Homo sapiens Fructose-1,6-bisphosphatase isozyme 2 (FBP2) [O00757]

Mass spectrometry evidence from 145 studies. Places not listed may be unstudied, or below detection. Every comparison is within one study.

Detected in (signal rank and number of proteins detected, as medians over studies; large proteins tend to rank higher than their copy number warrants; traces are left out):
• monocyte-derived mature dendritic cells (Homo sapiens with Human alphaherpesvirus 1) | no. 42 of 3900 (1 study)
• monocyte-derived mature dendritic cells | no. 45 of 3900 (1 study)
• mature monocyte-derived dendritic cells | no. 46 of 3800 (1 study)
• monocyte-derived mature dendritic cells (Homo sapiens with Human alphaherpesvirus 2) | no. 50 of 3900 (1 study)
• mature monocyte-derived dendritic cells (Homo sapiens with human herpesvirus 1) | no. 51 of 3800 (1 study)
• mature monocyte-derived dendritic cells (Homo sapiens with human herpesvirus 2) | no. 58 of 3800 (1 study)
• type 2 skeletal muscle fibers | no. 66 of 1900 (1 study)
• type 1 skeletal muscle fibers | no. 92 of 1900 (1 study)
• soleus muscle | no. 160 of 4700 (2 studies, 140 to 180)
• primary hepatocytes | no. 170 of 4900 (3 studies, 48 to 220)
• bile | no. 120 of 2000 (2 studies, 72 to 170)
• jejunal enterocytes | no. 240 of 6200 (1 study)
• liver | no. 220 of 4900 (11 studies, middle half 110 to 580)
• kidney | no. 230 of 2600 (4 studies, 220 to 660)
• skeletal muscle | no. 210 of 2100 (17 studies, middle half 140 to 250)
• tear fluid | no. 260 of 3000 (5 studies, 220 to 1900)
• skeletal muscle fibers | no. 230 of 2300 (6 studies, 170 to 950)
• jejunal mucosa | no. 410 of 6400 (1 study)
• BT-474 cells | no. 450 of 6100 (3 studies, 390 to 1500)
• muscle-tendon tissue | no. 350 of 3000 (1 study)
• HT-29 cells | no. 730 of 9400 (2 studies, 310 to 1200)
• lung | no. 710 of 7300 (4 studies, 230 to 5800)
• liver perfusate | no. 110 of 170 (1 study)
• lung tumor | no. 860 of 6800 (2 studies, 280 to 1400)
• retinal pigment epithelium | no. 1100 of 7100 (1 study)
• microglia | no. 1400 of 7200 (1 study)
• iris | no. 880 of 2800 (1 study)
• colorectal tumor | no. 1500 of 8000 (2 studies, 1400 to 1700)
• surgical drain fluid | no. 790 of 1700 (1 study)
• MCF-7 cells | no. 1600 of 5600 (16 studies, middle half 450 to 2400)
• jejunal enteroids | no. 1700 of 6700 (1 study)
• exocrine pancreas | no. 1600 of 5800 (2 studies, 1400 to 1900)
• MV4-11 cells | no. 2000 of 8100 (2 studies, 1500 to 2500)
• monocyte-derived macrophages | no. 1800 of 5800 (3 studies, 140 to 4000)
• liver spheroids | no. 900 of 1500 (1 study)
• metastatic pancreatic ductal adenocarcinoma tumor | no. 2000 of 7000 (1 study)
• kidney tubules | no. 1700 of 5000 (1 study)
• mammary xenograft tumor (Homo sapiens with Mus musculus) | no. 2200 of 8100 (1 study)
• bronchoalveolar lavage fluid | no. 1400 of 3300 (2 studies, 790 to 2000)
• semen | no. 1000 of 1800 (1 study)
• sonicate fluid | no. 1400 of 2700 (1 study)
• kidney cortex | no. 1800 of 4600 (2 studies, 560 to 3100)
• kidney tubulointerstitium | no. 2200 of 6800 (1 study)
• tumor-associated macrophages | no. 1800 of 4700 (2 studies, 970 to 2700)
• iPSC-derived retinal pigment epithelium | no. 2400 of 7600 (1 study)
• blood neutrophils | no. 2000 of 4100 (3 studies, 1200 to 2900)
• sperm | no. 2700 of 6800 (2 studies, 1800 to 3500)
• thyroid gland | no. 2100 of 4000 (1 study)
• endometrium | no. 2100 of 4000 (1 study)
• MCF7 and T47D cells | no. 2900 of 7400 (1 study)
• pancreatic tumor | no. 3100 of 8200 (2 studies, 2400 to 3900)
• mammary epithelial and breast cancer cell lines | no. 2300 of 4300 (1 study)
• head and neck squamous cell carcinoma tumor | no. 3400 of 9200 (1 study)
• iPSC-derived macrophages | no. 2900 of 6400 (2 studies, 130 to 5700)
• esophagus | no. 2900 of 5900 (2 studies, 2000 to 3800)
• CD4+CCR6+ T cells | no. 2900 of 5000 (1 study)
• occipital artery | no. 2600 of 4200 (1 study)
• ovarian tumor | no. 3400 of 6400 (1 study)
• monocytes | no. 2600 of 3900 (1 study)
• T47D cells | no. 3400 of 5800 (2 studies, 2300 to 4500)
• pancreatic islets | no. 3400 of 5200 (2 studies, 2300 to 4500)
• thoracic aorta | no. 3900 of 6800 (1 study)
• THP-1 cells | no. 4100 of 7100 (1 study)
• peripheral blood mononuclear cells | no. 3900 of 5900 (1 study)
• exocrine pancreas parenchyma | no. 3900 of 5900 (1 study)
• Merkel cell carcinoma xenograft tumor (Homo sapiens with Mus musculus) | no. 5500 of 11000 (1 study)
• Ishikawa cells | no. 4400 of 6800 (1 study)

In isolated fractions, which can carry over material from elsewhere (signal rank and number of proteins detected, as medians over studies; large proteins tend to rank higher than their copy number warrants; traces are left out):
• primary hepatocytes, culture medium | no. 90 of 870 (1 study)
• urine, extracellular vesicles | no. 180 of 2200 (4 studies, 31 to 280)
• liver, RIPA-soluble fraction | no. 190 of 2200 (1 study)

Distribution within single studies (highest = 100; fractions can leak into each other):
• breast cancer cell lines 100, stomach cancer cell lines 54, large intestine cancer cell lines 53, upper aerodigestive tract cancer cell lines 50, down to thyroid cancer cells 1
• MCF7 cells 100, LCC2 cells 55, HCC70 cells 41, HCC1937 cells 34, down to HCC1569 cells 13
• MCF7 cells 100, HCC1419 cells 38, T47D cells 32, HCC38 cells 21, down to BT-20 cells 12
• hepatocytes 100, Kupffer cells 15
• COG-LL-402h cells 100, Kasumi-2 cells 28, LC4-1 cells 26, P30-OHKUBO cells 21, down to NALL-1 cells 5
• MCF7 cells 100
• NCI-H1437 cells culture medium 100

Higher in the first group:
• trastuzumab-resistant vs parental — human BT-474 breast cancer cells — 2.1x
• Barrett's esophagus vs normal esophagus — esophageal biopsies from humans — 5.1x (n=5)
• 14 days on 2D polystyrene vs day 0 — CD34-positive hematopoietic stem cells from mobilized peripheral blood of healthy donors, expanded in vitro — quantified only in 2D polystyrene (n=4)
• sodium butyrate (0.5 mM, 5 days) vs undifferentiated — human HL-60 clone 15 cells — 2.4x (n=4)
• sodium butyrate plus IL-5 (5 days) vs undifferentiated — human HL-60 clone 15 cells — 2x (n=4)
• co-culture with neural progenitor cells vs spheroids alone — human MCF-7 breast cancer cells FACS-sorted from 3D spheroids — 3x (n=4)
• STARD7 shRNA knockdown vs control shRNA — human MCF7 breast cancer cells — 1.6x (n=3)
• long-term estrogen-deprived (LTED) vs parental, both serum-starved and unstimulated — human MCF7 breast cancer cells — 2.5x (n=3)
• tamoxifen-resistant (TAMR) vs parental, both serum-starved and unstimulated — human MCF7 breast cancer cells — 5.4x (n=3)
• long-term estrogen-deprived (LTED) cells in their own estrogen-free medium vs parental cells in normal medium — human MCF7 breast cancer cells — 2.8x (n=3)
• tamoxifen-resistant (TAMR) cells with 4-hydroxytamoxifen vs parental cells in normal medium — human MCF7 breast cancer cells — 4.5x (n=3)
• long-term estrogen deprivation vs parental regular medium — human MCF7 breast cancer cells — 3.6x (n=3)
• PC3 prostate cancer cells vs benign RWPE-1 cells, both in MEM — human PC3 prostate cancer cells vs human RWPE-1 benign prostate epithelial cells — quantified only in PC3 (n=3)
• 2 days after wounding vs 1 day after wounding — full-thickness skin biopsies from leg wounds of healthy older adults — 1.7x (n=14)
• 7 days after wounding vs 1 day after wounding — full-thickness skin biopsies from leg wounds of healthy older adults — 1.5x (n=14)

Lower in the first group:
• alpha variant SARS-CoV-2 (3 days) vs not infected — human Calu-3 lung adenocarcinoma cells — 1.4x (n=3)
• hepatocellular carcinoma tumor vs adjacent non-tumor tissue — liver tissue from patients with hepatocellular carcinoma — 3.6x (n=124)
• lymphocyte-rich hepatocellular carcinoma vs adjacent normal tissue — formalin-fixed paraffin-embedded liver tissue from patients with hepatocellular carcinoma — 2.7x (n=13)
• severe alcohol-related hepatitis vs healthy liver — RIPA-soluble protein fraction of human liver tissue — 1.9x (n=11)
• lung adenocarcinoma vs matched adjacent normal lung — surgically resected lung tissue from lung adenocarcinoma patients — 3.6x (n=22)
• lung tumor vs normal tumor-adjacent tissue — lung tissue of non-small cell lung cancer patients — 2.3x (n=25)
• squamous cell carcinoma vs adenocarcinoma — early-stage non-small cell lung cancer tumours — 1.8x (n=32)
• large cell neuroendocrine carcinoma vs adenocarcinoma — early-stage non-small cell lung cancer tumours — 1.6x (n=10)
• signet ring carcinoma cells vs non-cancerous epithelial cells — laser-microdissected cells from formalin-fixed prostate tissue of a patient with signet ring cell carcinoma — 5.3x (n=3)
• 48 h after enzymatic dissociation vs undissociated monolayer — human induced pluripotent stem cell-derived retinal pigment epithelium monolayers — 1.6x (n=3)

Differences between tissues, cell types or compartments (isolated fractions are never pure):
• nucleus vs cytosol, resting cells — Homo sapiens CD4+ T cells — 5.4x lower (n=3)
• membrane/organelle fraction vs cytosol, resting cells — Homo sapiens CD4+ T cells — 2.7x lower (n=3)
• hepatic stellate cells vs hepatocytes — Homo sapiens — quantified only in Hepatocytes (n=3)
• liver sinusoidal endothelial cells vs hepatocytes — Homo sapiens — quantified only in Hepatocytes (n=3)
• MCF-7 vs HEK293 cells — Homo sapiens — 49x higher (n=3)
• MoVes vs small EVs — extracellular vesicles from human MDA-MB-231 breast cancer cells — 3x higher (n=3)
• islets vs exocrine tissue, non-pregnant — Homo sapiens — 3.4x lower (n=6)
• type II vs type I fibers, before training — Homo sapiens skeletal muscle — 2.1x higher (n=12)
• fast-twitch vs slow-twitch fibers, before training — Homo sapiens skeletal muscle fibers — 2.3x higher (n=5)
• type 2 vs type 1 fibres, before training — Homo sapiens — 1.8x higher (n=5)